**Plasmodium falciparum Ubiquitin carboxyl-terminal hydrolase (PF3D7_0527200) [Q8I3J3]**

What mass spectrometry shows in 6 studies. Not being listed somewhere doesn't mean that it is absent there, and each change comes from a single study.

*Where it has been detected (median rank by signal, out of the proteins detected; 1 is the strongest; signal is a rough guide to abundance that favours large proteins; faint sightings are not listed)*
- cultured cells [no. 840 of 3800 (2 studies, 730 to 940)]
- asexual blood stage (Plasmodium falciparum with Homo sapiens) [no. 1100 of 5900 (1 study)]
- stage V gametocytes [no. 690 of 2300 (1 study)]
- cultured cells (Plasmodium falciparum with Homo sapiens) [no. 1500 of 2500 (1 study)]
- gametocytes [no. 2300 of 4300 (1 study)]

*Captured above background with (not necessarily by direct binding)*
- OZ727 probe (1 h) vs DMSO [click-chemistry pull-downs of alkylated proteins from Plasmodium falciparum-infected human red blood cells]: 810x (n=6)